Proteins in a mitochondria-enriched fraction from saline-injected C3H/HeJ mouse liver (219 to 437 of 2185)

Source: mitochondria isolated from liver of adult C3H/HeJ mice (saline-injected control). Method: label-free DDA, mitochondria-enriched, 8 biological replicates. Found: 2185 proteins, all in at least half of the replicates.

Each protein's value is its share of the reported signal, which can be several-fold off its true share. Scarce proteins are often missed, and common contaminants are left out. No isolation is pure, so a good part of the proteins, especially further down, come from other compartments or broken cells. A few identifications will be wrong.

  Rps16 – Small ribosomal subunit protein uS9 [P14131]: 0.07%, usual location: cytoplasm and nucleus
  Aldh9a1 – 4-trimethylaminobutyraldehyde dehydrogenase [Q9JLJ2]: 0.069%, usual location: cytoplasm and cytosol
  Gc – Vitamin D-binding protein [P21614]: 0.069%, usual location: secreted
  Dlat – Dihydrolipoyllysine-residue acetyltransferase component of pyruvate dehydrogenase complex, mitochondrial [Q8BMF4]: 0.069%, usual location: mitochondrion
  Canx – Calnexin [P35564]: 0.069%, usual location: endoplasmic reticulum and mitochondrion
  Dbt – Lipoamide acyltransferase component of branched-chain alpha-keto acid dehydrogenase complex, mitochondrial [P53395]: 0.068%, usual location: mitochondrion
  Pzp – Pregnancy zone protein [Q61838]: 0.068%, usual location: secreted
  Pdzk1 – Na(+)/H(+) exchange regulatory cofactor NHE-RF3 [Q9JIL4]: 0.067%, usual location: membrane and cell membrane
  Gstp1 – Glutathione S-transferase P 1 [P19157]: 0.067%, usual location: cytoplasm and mitochondrion
  Slc25a3 – Solute carrier family 25 member 3 [Q8VEM8]: 0.067%, usual location: mitochondrion
  Rpl13 – Large ribosomal subunit protein eL13 [P47963]: 0.066%, usual location: cytoplasm
  Rpl10 – Large ribosomal subunit protein uL16 [Q6ZWV3]: 0.066%, usual location: cytoplasm
  Rpl4 – Large ribosomal subunit protein uL4 [Q9D8E6]: 0.066%, usual location: cytoplasm
  Agmat – Guanidino acid hydrolase, mitochondrial [A2AS89]: 0.065%, usual location: mitochondrion
  Hibch – 3-hydroxyisobutyryl-CoA hydrolase, mitochondrial [Q8QZS1]: 0.065%, usual location: mitochondrion
  Rps2 – Small ribosomal subunit protein uS5 [P25444]: 0.065%, usual location: cytoplasm and nucleus
  Cycs – Cytochrome c, somatic [P62897]: 0.065%, usual location: mitochondrion
  Rpl5 – Large ribosomal subunit protein uL18 [P47962]: 0.065%, usual location: cytoplasm and nucleus
  Rpl23a – Large ribosomal subunit protein uL23 [P62751]: 0.064%, usual location: cytoplasm and nucleus
  Iqgap2 – Ras GTPase-activating-like protein IQGAP2 [Q3UQ44]: 0.064%
  Ces3b – Carboxylesterase 3B [Q8VCU1]: 0.064%, usual location: endoplasmic reticulum
  Rps11 – Small ribosomal subunit protein uS17 [P62281]: 0.064%, usual location: cytoplasm and nucleus
  Hint2 – Adenosine 5'-monophosphoramidase HINT2 [Q9D0S9]: 0.064%, usual location: mitochondrion
  Hyou1 – Hypoxia up-regulated protein 1 [Q9JKR6]: 0.063%, usual location: endoplasmic reticulum
  Rpl3 – Large ribosomal subunit protein uL3 [P27659]: 0.063%, usual location: nucleus and nucleolus
  Atp5me – ATP synthase F(0) complex subunit e, mitochondrial [Q06185]: 0.063%, usual location: mitochondrion
  C3 – Complement C3 [P01027]: 0.063%, usual location: secreted and cell surface
  Sfxn1 – Sideroflexin-1 [Q99JR1]: 0.063%, usual location: mitochondrion
  Ppt1 – Palmitoyl-protein thioesterase 1 [O88531]: 0.062%, usual location: lysosome and secreted
  Rpl7a – Large ribosomal subunit protein eL8 [P12970]: 0.062%, usual location: cytoplasm
  Lactb2 – Endoribonuclease LACTB2 [Q99KR3]: 0.062%, usual location: mitochondrion
  Tpp1 – Tripeptidyl-peptidase 1 [O89023]: 0.062%, usual location: lysosome and melanosome
  Bckdhb – 2-oxoisovalerate dehydrogenase subunit beta, mitochondrial [Q6P3A8]: 0.062%, usual location: mitochondrion
  Rps20 – Small ribosomal subunit protein uS10 [P60867]: 0.061%, usual location: cytoplasm
  Ndufs3 – NADH dehydrogenase [ubiquinone] iron-sulfur protein 3, mitochondrial [Q9DCT2]: 0.061%, usual location: mitochondrion
  Fmo1 – Flavin-containing monooxygenase 1 [P50285]: 0.06%, usual location: endoplasmic reticulum
  Rpl8 – Large ribosomal subunit protein uL2 [P62918]: 0.06%, usual location: cytoplasm
  Ppia – Peptidyl-prolyl cis-trans isomerase A [P17742]: 0.06%, usual location: cytoplasm and secreted
  Lrpprc – Leucine-rich PPR motif-containing protein, mitochondrial [Q6PB66]: 0.059%, usual location: mitochondrion and nucleus
  Lonp2 – Lon protease homolog 2, peroxisomal [Q9DBN5]: 0.059%, usual location: peroxisome
  Actn4 – Alpha-actinin-4 [P57780]: 0.059%, usual location: nucleus and cytoplasm
  Cyp2d9 – Cytochrome P450 2D9 [P11714]: 0.058%, usual location: endoplasmic reticulum and microsome membrane
  Mup17 – Major urinary protein 17 [B5X0G2]: 0.058%, usual location: secreted
  Acot13 – Acyl-coenzyme A thioesterase 13 [Q9CQR4]: 0.058%, usual location: cytoplasm and cytosol
  Trap1 – Heat shock protein 75 kDa, mitochondrial [Q9CQN1]: 0.058%, usual location: mitochondrion
  Urah – 5-hydroxyisourate hydrolase [Q9CRB3]: 0.058%, usual location: peroxisome
  Actc1 – Actin, alpha cardiac muscle 1 [P68033]: 0.057%, usual location: cytoplasm and cytoskeleton
  Nudt19 – Acyl-coenzyme A diphosphatase NUDT19 [P11930]: 0.057%, usual location: peroxisome
  H6pd – GDH/6PGL endoplasmic bifunctional protein [Q8CFX1]: 0.057%, usual location: endoplasmic reticulum
  Hsd11b1 – 11-beta-hydroxysteroid dehydrogenase 1 [P50172]: 0.057%, usual location: endoplasmic reticulum
  Acad8 – Isobutyryl-CoA dehydrogenase, mitochondrial [Q9D7B6]: 0.056%, usual location: mitochondrion
  Rps14 – Small ribosomal subunit protein uS11 [P62264]: 0.055%, usual location: cytoplasm and nucleus
  Rps13 – Small ribosomal subunit protein uS15 [P62301]: 0.055%, usual location: cytoplasm and nucleus
  Ndufa10 – NADH dehydrogenase [ubiquinone] 1 alpha subcomplex subunit 10, mitochondrial [Q99LC3]: 0.055%, usual location: mitochondrion
  Erp44 – Endoplasmic reticulum resident protein 44 [Q9D1Q6]: 0.055%, usual location: endoplasmic reticulum
  Hsd17b8 – (3R)-3-hydroxyacyl-CoA dehydrogenase [P50171]: 0.054%, usual location: mitochondrion
  Rps25 – Small ribosomal subunit protein eS25 [P62852]: 0.054%, usual location: cytoplasm
  Prdx4 – Peroxiredoxin-4 [O08807]: 0.054%, usual location: cytoplasm and endoplasmic reticulum
  Uqcrfs1 – Cytochrome b-c1 complex subunit Rieske, mitochondrial [Q9CR68]: 0.054%, usual location: mitochondrion
  Vdac3 – Non-selective voltage-gated ion channel VDAC3 [Q60931]: 0.054%, usual location: mitochondrion and membrane
  Lrrc59 – Leucine-rich repeat-containing protein 59 [Q922Q8]: 0.053%, usual location: microsome membrane and endoplasmic reticulum
  Atp5mg – ATP synthase F(0) complex subunit g, mitochondrial [Q9CPQ8]: 0.053%, usual location: mitochondrion
  Kmo – Kynurenine 3-monooxygenase [Q91WN4]: 0.053%, usual location: mitochondrion
  Pdha1 – Pyruvate dehydrogenase E1 component subunit alpha, somatic form, mitochondrial [P35486]: 0.053%, usual location: mitochondrion
  Gldc – Glycine dehydrogenase (decarboxylating), mitochondrial [Q91W43]: 0.053%, usual location: mitochondrion
  Coq8a – Atypical kinase COQ8A, mitochondrial [Q60936]: 0.053%, usual location: mitochondrion
  Vdac2 – Non-selective voltage-gated ion channel VDAC2 [Q60930]: 0.052%, usual location: mitochondrion and membrane
  Ces1e – Carboxylesterase 1E [Q64176]: 0.052%, usual location: endoplasmic reticulum and microsome membrane
  Mettl7b – Methyltransferase-like protein 7B: 0.052%
  Adh1 – Alcohol dehydrogenase 1 [P00329]: 0.052%, usual location: cytoplasm
  Anxa6 – Annexin A6 [P14824]: 0.052%, usual location: cytoplasm and melanosome
  Cox7a2 – Cytochrome c oxidase subunit 7A2, mitochondrial [P48771]: 0.051%, usual location: mitochondrion
  Rps6 – Small ribosomal subunit protein eS6 [P62754]: 0.051%, usual location: cytoplasm and nucleus
  Prdx1 – Peroxiredoxin-1 [P35700]: 0.051%, usual location: cytoplasm
  Mtatp8 – ATP synthase F(0) complex subunit 8 [P03930]: 0.05%, usual location: mitochondrion
  Ndufa8 – NADH dehydrogenase [ubiquinone] 1 alpha subcomplex subunit 8 [Q9DCJ5]: 0.049%, usual location: mitochondrion
  Rdh7 – Retinol dehydrogenase 7 [O88451]: 0.049%, usual location: microsome and endoplasmic reticulum
  Gnmt – Glycine N-methyltransferase [Q9QXF8]: 0.049%, usual location: cytoplasm
  Fech – Ferrochelatase, mitochondrial [P22315]: 0.049%, usual location: mitochondrion
  Apob – Apolipoprotein B-100 [E9Q414]: 0.048%, usual location: cytoplasm and secreted
  Lap3 – Cytosol aminopeptidase [Q9CPY7]: 0.048%, usual location: cytoplasm
  Ethe1 – Persulfide dioxygenase ETHE1, mitochondrial [Q9DCM0]: 0.048%, usual location: cytoplasm and nucleus
  Rps18 – Small ribosomal subunit protein uS13 [P62270]: 0.048%, usual location: cytoplasm
  Dbi – Acyl-CoA-binding protein [P31786]: 0.048%, usual location: endoplasmic reticulum and Golgi
  Echdc2 – Enoyl-CoA hydratase domain-containing protein 2, mitochondrial [Q3TLP5]: 0.047%, usual location: mitochondrion
  Cpox – Oxygen-dependent coproporphyrinogen-III oxidase, mitochondrial [P36552]: 0.047%, usual location: mitochondrion
  Mtco2 – Cytochrome c oxidase subunit 2 [P00405]: 0.047%, usual location: mitochondrion
  Cisd1 – CDGSH iron-sulfur domain-containing protein 1 [Q91WS0]: 0.047%, usual location: mitochondrion
  Rps15 – Small ribosomal subunit protein uS19 [P62843]: 0.047%, usual location: cytoplasm
  Aldh1a1 – Aldehyde dehydrogenase 1A1 [P24549]: 0.047%, usual location: cytoplasm and cytosol
  Cyp2c54 – Cytochrome P450 2C54 [Q6XVG2]: 0.046%, usual location: endoplasmic reticulum and microsome membrane
  Rps12 – Small ribosomal subunit protein eS12 [P63323]: 0.045%, usual location: nucleus and nucleolus
  Rpl10a – Large ribosomal subunit protein uL1 [P53026]: 0.045%, usual location: cytoplasm
  Rpl27 – Large ribosomal subunit protein eL27 [P61358]: 0.045%, usual location: cytoplasm and cytosol
  Decr2 – Peroxisomal 2,4-dienoyl-CoA reductase [(3E)-enoyl-CoA-producing] [Q9WV68]: 0.044%, usual location: peroxisome
  Rpl22 – Large ribosomal subunit protein eL22 [P67984]: 0.044%, usual location: cytoplasm
  Txndc5 – Thioredoxin domain-containing protein 5 [Q91W90]: 0.044%, usual location: endoplasmic reticulum
  Aldh1l1 – Cytosolic 10-formyltetrahydrofolate dehydrogenase [Q8R0Y6]: 0.044%, usual location: cytoplasm and cytosol
  Cox6c – Cytochrome c oxidase subunit 6C [Q9CPQ1]: 0.043%, usual location: mitochondrion
  Ctsz – Cathepsin Z [Q9WUU7]: 0.043%, usual location: lysosome
  Isoc2a – Isochorismatase domain-containing protein 2A [P85094]: 0.042%, usual location: cytoplasm and nucleus
  Acsf2 – Medium-chain acyl-CoA ligase ACSF2, mitochondrial [Q8VCW8]: 0.042%, usual location: mitochondrion
  Nomo1 – BOS complex subunit NOMO1 [Q6GQT9]: 0.042%, usual location: endoplasmic reticulum
  Cpt1a – Carnitine O-palmitoyltransferase 1, liver isoform [P97742]: 0.042%, usual location: mitochondrion
  Gcat – 2-amino-3-ketobutyrate coenzyme A ligase, mitochondrial [O88986]: 0.042%, usual location: mitochondrion and nucleus
  Scarb2 – Lysosome membrane protein 2 [O35114]: 0.042%, usual location: lysosome
  Arg1 – Arginase-1 [Q61176]: 0.042%, usual location: cytoplasm and cytoplasmic granule
  Rida – 2-iminobutanoate/2-iminopropanoate deaminase [P52760]: 0.041%, usual location: cytoplasm and nucleus
  Mdh1 – Malate dehydrogenase, cytoplasmic [P14152]: 0.041%, usual location: cytoplasm and cytosol
  Atp11c – Phospholipid-transporting ATPase 11C [Q9QZW0]: 0.041%, usual location: cell membrane and endoplasmic reticulum
  Rps9 – Small ribosomal subunit protein uS4 [Q6ZWN5]: 0.041%, usual location: cytoplasm and nucleus
  Eef1a1 – Elongation factor 1-alpha 1 [P10126]: 0.041%, usual location: cytoplasm and nucleus
  Rps21 – Small ribosomal subunit protein eS21 [Q9CQR2]: 0.041%, usual location: cytoplasm and cytosol
  Rpl24 – Large ribosomal subunit protein eL24 [Q8BP67]: 0.041%, usual location: cytoplasm
  Ctsh – Pro-cathepsin H [P49935]: 0.041%, usual location: lysosome
  Prkcsh – Glucosidase 2 subunit beta [O08795]: 0.041%, usual location: endoplasmic reticulum
  Zadh2 – Prostaglandin reductase-3: 0.041%
  Acadsb – Short/branched chain specific acyl-CoA dehydrogenase, mitochondrial [Q9DBL1]: 0.04%, usual location: mitochondrion
  Cyp46a1 – Cholesterol 24-hydroxylase [Q9WVK8]: 0.04%, usual location: endoplasmic reticulum and microsome membrane
  Rpl30 – Large ribosomal subunit protein eL30 [P62889]: 0.04%, usual location: cytoplasm
  Ldhd – Probable D-lactate dehydrogenase, mitochondrial [Q7TNG8]: 0.04%, usual location: mitochondrion
  Ndufs6 – NADH dehydrogenase [ubiquinone] iron-sulfur protein 6, mitochondrial [P52503]: 0.04%, usual location: mitochondrion
  Gpt2 – Alanine aminotransferase 2 [Q8BGT5]: 0.04%
  Mtarc1 – Mitochondrial amidoxime-reducing component 1 [Q9CW42]: 0.039%, usual location: mitochondrion and membrane
  Rpl13a – Large ribosomal subunit protein uL13 [P19253]: 0.039%, usual location: cytoplasm
  Hsdl2 – Hydroxysteroid dehydrogenase-like protein 2 [Q2TPA8]: 0.039%, usual location: peroxisome and mitochondrion
  Ugt1a1 – UDP-glucuronosyltransferase 1A1 [Q63886]: 0.039%, usual location: endoplasmic reticulum
  Aldh5a1 – Succinate-semialdehyde dehydrogenase, mitochondrial [Q8BWF0]: 0.038%, usual location: mitochondrion
  Slc9a3r1 – Na(+)/H(+) exchange regulatory cofactor NHE-RF1: 0.038%
  Atp5mf – ATP synthase F(0) complex subunit f, mitochondrial [P56135]: 0.038%, usual location: mitochondrion
  Apoa1 – Apolipoprotein A-I [Q00623]: 0.038%, usual location: secreted
  Ndufb4 – NADH dehydrogenase [ubiquinone] 1 beta subcomplex subunit 4 [Q9CQC7]: 0.038%, usual location: mitochondrion
  Rpl14 – Large ribosomal subunit protein eL14 [Q9CR57]: 0.037%, usual location: cytoplasm
  Mrpl11 – Large ribosomal subunit protein uL11m [Q9CQF0]: 0.037%, usual location: mitochondrion
  Nt5c3a – Cytosolic 5'-nucleotidase 3A [Q9D020]: 0.037%, usual location: cytoplasm
  Rpl9 – Large ribosomal subunit protein uL6 [P51410]: 0.037%, usual location: cytoplasm
  Pm20d1 – N-fatty-acyl-amino acid synthase/hydrolase PM20D1 [Q8C165]: 0.037%, usual location: secreted
  B2m – Beta-2-microglobulin [P01887]: 0.037%, usual location: secreted
  Hoga1 – 4-hydroxy-2-oxoglutarate aldolase, mitochondrial [Q9DCU9]: 0.036%, usual location: mitochondrion
  Rps28 – Small ribosomal subunit protein eS28 [P62858]: 0.036%, usual location: cytoplasm and cytosol
  Rpl7 – Large ribosomal subunit protein uL30 [P14148]: 0.036%, usual location: cytoplasm
  Creg1 – Protein CREG1 [O88668]: 0.036%, usual location: secreted
  Slc25a1 – Tricarboxylate transport protein, mitochondrial [Q8JZU2]: 0.036%, usual location: mitochondrion
  Uqcrq – Cytochrome b-c1 complex subunit 8 [Q9CQ69]: 0.035%, usual location: mitochondrion
  Ces2c – Acylcarnitine hydrolase [Q91WG0]: 0.035%, usual location: microsome and endoplasmic reticulum
  Lactb – Serine beta-lactamase-like protein LACTB, mitochondrial [Q9EP89]: 0.035%, usual location: mitochondrion
  Vcp – Transitional endoplasmic reticulum ATPase [Q01853]: 0.034%, usual location: cytoplasm and cytosol
  Plg – Plasminogen [P20918]: 0.034%, usual location: secreted
  Cyp2d26 – Cytochrome P450 2D26 [Q8CIM7]: 0.034%, usual location: endoplasmic reticulum and microsome membrane
  Lman1 – Protein ERGIC-53 [Q9D0F3]: 0.034%, usual location: endoplasmic reticulum and Golgi
  Gapdh – Glyceraldehyde-3-phosphate dehydrogenase [P16858]: 0.034%, usual location: cytoplasm and cytosol
  Sqor – Sulfide:quinone oxidoreductase, mitochondrial [Q9R112]: 0.033%, usual location: mitochondrion
  Lipa – Lysosomal acid lipase/cholesteryl ester hydrolase [Q9Z0M5]: 0.033%, usual location: lysosome
  Abhd14b – Putative protein-lysine deacylase ABHD14B [Q8VCR7]: 0.033%, usual location: cytoplasm and nucleus
  Rpl26 – Large ribosomal subunit protein uL24 [P61255]: 0.033%, usual location: cytoplasm
  Grpel1 – GrpE protein homolog 1, mitochondrial [Q99LP6]: 0.033%, usual location: mitochondrion
  Nit2 – Omega-amidase NIT2 [Q9JHW2]: 0.033%, usual location: cytoplasm
  Hdlbp – Vigilin [Q8VDJ3]: 0.033%, usual location: cytoplasm and nucleus
  Rpl38 – Large ribosomal subunit protein eL38 [Q9JJI8]: 0.033%, usual location: cytoplasm
  Hdhd3 – Haloacid dehalogenase-like hydrolase domain-containing protein 3 [Q9CYW4]: 0.032%
  Ctsa – Lysosomal protective protein [P16675]: 0.032%, usual location: lysosome
  Mtch2 – Mitochondrial carrier homolog 2 [Q791V5]: 0.032%, usual location: mitochondrion
  Crot – Peroxisomal carnitine O-octanoyltransferase [Q9DC50]: 0.032%, usual location: peroxisome
  Ndufa4 – Cytochrome c oxidase subunit NDUFA4 [Q62425]: 0.032%, usual location: mitochondrion
  Uggt1 – UDP-glucose:glycoprotein glucosyltransferase 1 [Q6P5E4]: 0.032%, usual location: endoplasmic reticulum
  Ndufv2 – NADH dehydrogenase [ubiquinone] flavoprotein 2, mitochondrial [Q9D6J6]: 0.031%, usual location: mitochondrion
  Aadat – Kynurenine/alpha-aminoadipate aminotransferase, mitochondrial [Q9WVM8]: 0.031%, usual location: mitochondrion
  Echdc3 – Enoyl-CoA hydratase domain-containing protein 3, mitochondrial [Q9D7J9]: 0.031%, usual location: mitochondrion
  Amt – Aminomethyltransferase, mitochondrial [Q8CFA2]: 0.031%, usual location: mitochondrion
  Krt18 – Keratin, type I cytoskeletal 18 [P05784]: 0.031%, usual location: nucleus and cytoplasm
  Eef2 – Elongation factor 2 [P58252]: 0.031%, usual location: cytoplasm and nucleus
  Fgg – Fibrinogen gamma chain [Q8VCM7]: 0.031%, usual location: secreted
  Rpl32 – Large ribosomal subunit protein eL32 [P62911]: 0.031%, usual location: cytoplasm
  Cbr4 – 3-oxoacyl-[acyl-carrier-protein] reductase [Q91VT4]: 0.031%, usual location: mitochondrion
  Acot12 – Acetyl-coenzyme A thioesterase [Q9DBK0]: 0.031%, usual location: cytoplasm and cytosol
  Slc25a20 – Mitochondrial carnitine/acylcarnitine carrier protein [Q9Z2Z6]: 0.031%, usual location: mitochondrion
  Cyp2j5 – Cytochrome P450 2J5 [O54749]: 0.03%, usual location: endoplasmic reticulum and microsome membrane
  Timm13 – Mitochondrial import inner membrane translocase subunit Tim13 [P62075]: 0.03%, usual location: mitochondrion
  Fdx1 – Adrenodoxin, mitochondrial [P46656]: 0.03%, usual location: mitochondrion
  Ndufa9 – NADH dehydrogenase [ubiquinone] 1 alpha subcomplex subunit 9, mitochondrial [Q9DC69]: 0.03%, usual location: mitochondrion
  Rps26 – Small ribosomal subunit protein eS26 [P62855]: 0.03%, usual location: cytoplasm and cytosol
  Ahcy – Adenosylhomocysteinase [P50247]: 0.03%, usual location: cytoplasm and melanosome
  Ndufs2 – NADH dehydrogenase [ubiquinone] iron-sulfur protein 2, mitochondrial [Q91WD5]: 0.03%, usual location: mitochondrion
  Cyp2d10 – Cytochrome P450 2D10 [P24456]: 0.03%, usual location: endoplasmic reticulum and microsome membrane
  Ndufs4 – NADH dehydrogenase [ubiquinone] iron-sulfur protein 4, mitochondrial [Q9CXZ1]: 0.03%, usual location: mitochondrion
  Acad10 – Acyl-CoA dehydrogenase family member 10 [Q8K370]: 0.03%
  Dnajc3 – DnaJ homolog subfamily C member 3 [Q91YW3]: 0.03%, usual location: endoplasmic reticulum
  Comt – Catechol O-methyltransferase [O88587]: 0.03%, usual location: cytoplasm and cell membrane
  Cpq – Carboxypeptidase Q [Q9WVJ3]: 0.029%, usual location: endoplasmic reticulum and Golgi
  Hpd – 4-hydroxyphenylpyruvate dioxygenase [P49429]: 0.029%, usual location: cytoplasm and endoplasmic reticulum
  Atp2a2 – Sarcoplasmic/endoplasmic reticulum calcium ATPase 2 [O55143]: 0.029%, usual location: endoplasmic reticulum and sarcoplasmic reticulum membrane
  Mup3 – Major urinary protein 3 [P04939]: 0.029%, usual location: secreted
  Ndufb9 – NADH dehydrogenase [ubiquinone] 1 beta subcomplex subunit 9 [Q9CQJ8]: 0.029%, usual location: mitochondrion
  Pon1 – Serum paraoxonase/arylesterase 1 [P52430]: 0.029%, usual location: secreted and extracellular space
  Chchd3 – MICOS complex subunit Mic19 [Q9CRB9]: 0.028%, usual location: mitochondrion and cytoplasm
  Krt8 – Keratin, type II cytoskeletal 8 [P11679]: 0.028%, usual location: cytoplasm and nucleus
  Rpl11 – Large ribosomal subunit protein uL5 [Q9CXW4]: 0.028%, usual location: nucleus and nucleolus
  Atad3 – ATPase family AAA domain-containing protein 3: 0.028%
  Rrbp1 – Ribosome-binding protein 1 [Q99PL5]: 0.028%, usual location: endoplasmic reticulum
  Bche – Cholinesterase [Q03311]: 0.028%, usual location: secreted
  Rps15a – Small ribosomal subunit protein uS8 [P62245]: 0.028%, usual location: cytoplasm and nucleus
  Nudt12 – NAD-capped RNA hydrolase NUDT12 [Q9DCN1]: 0.028%, usual location: cytoplasm and peroxisome
  Ldha – L-lactate dehydrogenase A chain [P06151]: 0.027%, usual location: cytoplasm
  Egfr – Epidermal growth factor receptor [Q01279]: 0.027%, usual location: cell membrane and endoplasmic reticulum
  Cyp2c70 – Cytochrome P450 2C70 [Q91W64]: 0.027%, usual location: endoplasmic reticulum and microsome membrane
  Fdxr – NADPH:adrenodoxin oxidoreductase, mitochondrial [Q61578]: 0.027%, usual location: mitochondrion
  Rps7 – Small ribosomal subunit protein eS7 [P62082]: 0.027%, usual location: cytoplasm and cytoskeleton
  Rps27a – Ubiquitin-ribosomal protein eS31 fusion protein [P62983]: 0.027%, usual location: cytoplasm and nucleus
  Cyp3a25 – Cytochrome P450 3A25 [O09158]: 0.027%, usual location: endoplasmic reticulum and microsome membrane
  Akr1c6 – Estradiol 17 beta-dehydrogenase 5 [P70694]: 0.027%
  Timm8a1 – Mitochondrial import inner membrane translocase subunit Tim8 A [Q9WVA2]: 0.027%, usual location: mitochondrion
  Asph – Aspartyl/asparaginyl beta-hydroxylase [Q8BSY0]: 0.027%, usual location: endoplasmic reticulum and sarcoplasmic reticulum membrane
  Eno1 – Alpha-enolase [P17182]: 0.027%, usual location: cytoplasm and cell membrane
  Got1 – Aspartate aminotransferase, cytoplasmic [P05201]: 0.026%, usual location: cytoplasm
  Rpl27a – Large ribosomal subunit protein uL15 [P14115]: 0.026%, usual location: cytoplasm
  Ndufa6 – NADH dehydrogenase [ubiquinone] 1 alpha subcomplex subunit 6 [Q9CQZ5]: 0.026%, usual location: mitochondrion
  Hp – Haptoglobin [Q61646]: 0.026%, usual location: secreted
  Cltc – Clathrin heavy chain 1 [Q68FD5]: 0.026%, usual location: cytoplasmic vesicle membrane and membrane
  Fga – Fibrinogen alpha chain [E9PV24]: 0.026%, usual location: secreted